## PSMB3 (Proteasome 20S subunit beta 3), Ovis aries

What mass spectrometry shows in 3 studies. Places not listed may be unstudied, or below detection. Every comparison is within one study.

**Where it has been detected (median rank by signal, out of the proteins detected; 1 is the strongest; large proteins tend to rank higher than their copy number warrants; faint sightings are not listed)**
  sperm: rank 160 of 580 (1 study)
  liver: rank 1000 of 4800 (1 study)
  lymphatic muscle cells: rank 470 of 770 (1 study)